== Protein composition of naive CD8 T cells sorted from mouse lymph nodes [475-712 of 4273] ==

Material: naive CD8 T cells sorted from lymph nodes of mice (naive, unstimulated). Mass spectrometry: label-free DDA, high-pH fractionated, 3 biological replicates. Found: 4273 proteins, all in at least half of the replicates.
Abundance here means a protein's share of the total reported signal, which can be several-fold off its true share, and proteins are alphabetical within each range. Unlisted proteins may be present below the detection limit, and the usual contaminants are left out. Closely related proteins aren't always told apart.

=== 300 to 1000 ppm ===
Actr2
Atp2a3
Copb1
Crlf3
Eif2s1
Eif3i
Gatd3
Idh3a
Impdh2
Itgb2
Mcm7
Nucks1
Pdcd11
Phgdh
Rassf2
Rpa1
Rps16
Smarcc2
Tgtp1/Tgtp2
Themis
Vdac2
Xpo1

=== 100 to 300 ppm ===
Abce1
Abcf1
Acadl
Acat1
Acot9
Add1
Ago2
Ahsa1
Aldh18a1
Aldh9a1
Ankrd44
Anp32b
Anxa11
Ap2b1
Apeh
Api5
Arcn1
Atp2a2
Baz1b
Bin1
Bop1
C1qbp
Ccar2
Cd3e
Cd5
Cmas
Cnn2
Cnp
Copa
Coro1c
Coro7
Cox4i1
Cpne1
Cse1l
Csnk2a1
Cybc1
Cyfip2
Ddost
Ddx1
Ddx19a
Ddx23
Ddx39a
Ddx47
Dffa
Dis3
Dld
Dlst
Dnaja2
Dnmt1
Dock10
Dock11
Dock8
Dpp4
Ebna1bp2
Ehd1
Eif1a
Eif2s3x
Eif3e
Eif3h
Eif3l
Eif4g1
Eif5
Eif6
Ephx1
Esyt2
Etf1
Etfa
Etfb
Farsa
Fen1
Fkbp1a
Fkbp3
Flnb
Fnbp1
Ftsj3
Fubp1
Gars1
Glyr1
Gnb2
Gpi
Grk2
Gsn
Gtpbp4
H2-D1
Hars1
Hdlbp
Hk1
Hmgn5
Hprt1
Hspe1
Huwe1
Hyou1
Idh2
Ik
Ikzf1
Ilf2
Inpp5d
Khsrp
Lcp2
Letm1
Limd2
Lnpep
Lrrfip1
Mat2a
Mcm4
Mcm5
Mcm6
Me2
Mtap
Mthfd1
Mtrex
Myl12b
Myl6
Nab2
Nap1l4
Nars1
Ncbp1
Nckap1l
Ndufs1
Nme1
Nmi
Nmt1
Npm3
Nt5c
Nudc
Nup155
Nup93
Ostf1
Pafah1b1
Paics
Pak2
Park7
Pdha1
Pds5b
Pfkl
Pfkp
Pip4k2b
Plaa
Plrg1
Pml
Pnn
Polr2a
Polr2b
Ppa1
Ppp2cb
Ppp2r2a
Ppp6r1
Prkar1a
Prmt1
Prpf19
Prpf3
Psmb9
Psmc1
Psmc5
Psmc6
Psmd6
Puf60
Pura
Purb
Pygb
Rab7a
Rars1
Rdx
Rhog
Rpl19
Rpl30
Rpl37a
Rpn2
Rps15
Rps19
Rps27l
Rps6ka3
Rrp12
Rtcb
Safb
Safb2
Sart3
Septin11
Sf3a3
Sh3bgrl3
Sltm
Smarca4
Smu1
Snrpa1
Snrpd2
Snw1
Snx2
Son
Ssrp1
St13
Stat3
Stat5a
Stk26
Stk38
Sucla2
Supt6h
Tap1
Tmx3
Tnpo1
Tpt1
Trap1
Trnt1
U2af2
Ube2l3
Upf1
Uqcrfs1
Usp5
Vasp
Vdac3
Vps35
Vrk1
Was
Xrcc6
Ywhab
Zc3h18
Znf593